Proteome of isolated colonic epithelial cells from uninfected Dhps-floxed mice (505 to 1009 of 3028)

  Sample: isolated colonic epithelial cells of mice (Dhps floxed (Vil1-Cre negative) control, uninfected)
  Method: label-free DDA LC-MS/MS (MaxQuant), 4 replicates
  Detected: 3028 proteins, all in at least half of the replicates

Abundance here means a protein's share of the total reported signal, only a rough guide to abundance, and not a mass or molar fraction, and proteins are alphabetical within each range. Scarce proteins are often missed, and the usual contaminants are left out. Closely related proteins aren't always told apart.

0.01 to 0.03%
  Abhd11
  Abhd6
  Acad11
  Acbd3
  Acin1
  Acsl3
  Actr2
  Actr3
  Afg3l2
  Ahcy
  Ahcyl2
  Akr1c13
  Aldh6a1
  Alyref
  Anxa7
  Ap1b1
  Ap1g1
  Ap1m2
  Ap2a2
  Ap2m1
  Apmap
  Apoo
  Apool
  Arcn1
  Arf5
  Arf6
  Arhgap1
  Arhgdia
  Arl1
  Arpc2
  Arpc3
  Arpc4
  Arpc5
  Asph
  Atad3a
  Atl3
  Atp13a1
  Atp2b1
  Atp5if1
  Atp5mj
  Atp6v1a
  B3gnt3
  B3gnt7
  Bak1
  Bphl
  Bpnt1
  C1galt1
  C1galt1c1
  C1qbp
  Ca4
  Calu
  Cand1
  Cant1
  Capza2
  Capzb
  Ccdc47
  Cct3
  Cct4
  Cct5
  Cct6a
  Cct7
  Cd38
  Cenpv
  Ces2a
  Cgn
  Chgb
  Chp1
  Cisd3
  Cldn3
  Clic1
  Clint1
  Clybl
  Cnn1
  Cnpy2
  Coro1c
  Coro2a
  Cpd
  Csnk1a1
  Ctsa
  Ctsb
  Ctsd
  Ctsz
  Cttn
  Cyp2s1
  Cyp3a13
  Cyp51a1
  Dars1
  Dbt
  Ddx1
  Ddx17
  Ddx21
  Dhrs4
  Dhrs7b
  Dhx15
  Dnaja2
  Dnajb11
  Dnajc3
  Dnm1l
  Dnm2
  Dpep1
  Dsc2
  Ech1
  Eef1d
  Eftud2
  Ehd2
  Ehhadh
  Eif2s3x/Eif2s3y
  Eif3a
  Eif4a3
  Eif4g1
  Eif5a/Eif5a2
  Emc1
  Endod1
  Eprs1
  Ergic1
  Ermp1
  Erp29
  Faf2
  Fam3b
  Fkbp2
  Fuca1
  Fus
  Fut2
  Fut8
  Galnt12
  Galnt3
  Galnt6
  Gatd3
  Gcnt3
  Gdpd1
  Ggh
  Glb1
  Gna11
  Gnb2
  Golga5
  Gpi
  Grpel1
  Gsr
  Gsto1
  H2-K1
  Hdac1
  Hexa
  Hexb
  Hibadh
  Hibch
  Higd1a
  Hint2
  Hmgb1
  Hnrnpa0
  Hnrnph1
  Hp1bp3
  Irgm1
  Itga2
  Itga6
  Itgb1
  Ivd
  Kars1
  Kdelr2
  Khsrp
  Kif5b
  Ktn1
  Lad1
  Lap3
  Lbr
  Lcp1
  Lgals3bp
  Lrch4
  Magt1
  Man2a1
  Manf
  Mapk3
  Mgat4c
  Mgst1
  Mia3
  Micos13
  Mmut
  Mogs
  Mpc2
  Mrps23
  Mtco1
  Mtdh
  Mthfd1l
  Mybbp1a
  Myl3/Myl1
  Myo1c
  Myo5b
  Myo7b
  Naga
  Nceh1
  Ndrg1
  Ndufa11
  Ndufa2
  Ndufa5
  Ndufb10
  Ndufb3
  Ndufb4
  Ndufb5
  Ndufb6
  Ndufb9
  Ndufc2
  Ndufs5
  Ndufs6
  Ndufs7
  Ndufs8
  Nipsnap1
  Nomo1
  Nop56
  Nop58
  Nsdhl
  Nsf
  Oas1a
  Otc
  Pck2
  Pdlim1
  Pebp1
  Pfkl
  Pgam1
  Pgd
  Pgrmc1
  Pkp2
  Pla2g4c
  Plgrkt
  Plxnb2
  Pof1b
  Pon2
  Pon3
  Ppa1
  Ppp1cb
  Prdx2
  Prkar2a
  Prpf6
  Psma1
  Psma7/Psma8
  Psmd11
  Psmd2
  Psme1
  Psme2
  Ptma
  Rab18
  Rab1b
  Rab3d
  Rab5a
  Rab8a
  Rac1
  Rack1
  Raly
  Ranbp2
  Rars1
  Rbbp4
  Rbmxl1
  Rcc1
  Reg4
  Rer1
  Retnlb
  Rhot1
  Rpl11
  Rpl13a
  Rpl17
  Rpl19
  Rpl22
  Rpl23
  Rpl26
  Rpl28
  Rpl31
  Rpl32
  Rpl35
  Rpl35a
  Rpl38
  Rps10
  Rps12
  Rps14
  Rps15a
  Rps17
  Rps20
  Rps23
  Rps25
  Rps26
  Rps27
  Rps5
  Rtn4
  Scfd1
  Sdhd
  Sec22b
  Sec23b
  Sec61b
  Serhl
  Serpinb6
  Sf3a1
  Sf3a3
  Sf3b3
  Sfn
  Sfxn1
  Shmt2
  Slc25a35
  Slc26a2
  Slc35a3
  Slc67a1
  Smarca5
  Smpdl3a
  Snrnp70
  Snrpb/Snrpn
  Snrpd1
  Snrpd2
  Snrpd3
  Snu13
  Spcs1
  Spcs2
  Spcs3
  Sri
  Srsf6
  Srsf7
  Ssr3
  Stim1
  Stt3b
  Sult1b1
  Sult1d1
  Supv3l1
  Surf4
  Syncrip
  Tbrg4
  Timm44
  Timm50
  Tm9sf1
  Tmed2
  Tmed3
  Tmed4
  Tmod3
  Tomm40
  Tomm70
  Top1
  Top2b
  Tpd52
  Tpr
  Tra2b
  Trim28
  U2af2
  Uap1
  Ube2n
  Ugp2
  Ugt1a1/Ugt1a2
  Upf1
  Uqcrh
  Use1
  Uso1
  Vapb
  Vars1
  Vasp
  Wars1
  Wdr1
  Ybx1
  Ywhab
  Ywhae
  Ywhah
  Ywhaq

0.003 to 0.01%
  Aadac
  Abhd14b
  Acad8
  Acot13
  Acp6
  Actr1a
  Adh5
  Akr1a1
  Akr1b1
  Alb
  Aldh5a1
  Aldh9a1
  Api5
  Apoa1
  Atad1
  Atic
  B4galnt1
  Capn1
  Cbx3
  Ccar2
  Chd4
  Chmp1a
  Cisd2
  Coq9
  Coro1b
  Cox7a2
  Ctss
  Dad1
  Dap3
  Dbi
  Dctn2
  Ddb1
  Dhcr7
  Dnajc11
  Dpysl2
  Eef1b
  Ehd1
  Eif3c
  Eif3l
  Esyt1
  Esyt2
  Etf1
  FAM120A
  Fam234a
  Farsb
  G3bp1
  Gfm1
  Gng12
  Golga2
  Golph3l
  Gpx2
  Hacd3
  Heph
  Hint1
  Hivep2
  Hmgb2
  Hsd17b8
  Hspa1a/Hspa1b
  Hspa4
  Ilf2
  Ipo5
  Khdrbs1
  Lamp1
  Lss
  Map2k1
  Mccc1
  Micu2
  Mpc1
  Mrpl17
  Mrps27
  Mta2
  Mtnd5
  Myo18a
  Naxd
  Ncln
  Ncstn
  Ndufa7
  Ndufb11
  Ndufb7
  Niban1
  Nipsnap3b
  Nme1
  P01631 – Ig kappa chain V-II region 26-10
  Pa2g4
  Parva
  Pcbp2
  Pcyox1
  Pgm2
  Pitpna
  Pitrm1
  Plekha6
  Pmm2
  Ppid
  Psma5
  Psma6
  Psmd13
  Ptcd3
  Ptges2
  Pycard
  Pygb
  Rab25
  Rab5c
  Ralb
  Rbm14
  Rbm39
  Rbm47
  Rnh1
  Rpl29
  Rplp1
  Rps24
  Rps28
  Ruvbl2
  Sar1b
  Scamp2
  Sdf4
  Sec31b
  Serbp1
  Serpinb5
  Sgpl1
  Slc25a12
  Slc35a1
  Slc3a2
  Slc44a1
  Snrnp40
  Snrpa1
  Snrpb2
  Snrpe
  Sptlc1
  Srprb
  Srsf2
  Ssb
  St14
  Stat1
  Synj2bp
  Sypl1
  Tf
  Timm13
  Tjp2
  Tmem14c
  Tmx1
  Trpm4
  Tsfm
  Tuba4a
  Tubb2a/Tubb2b
  Twf1
  U2af1
  Ube2l3
  Ugt2a3/Ugt2a1/Ugt2a2
  Vamp3/Vamp2
  Vat1
  Xpo1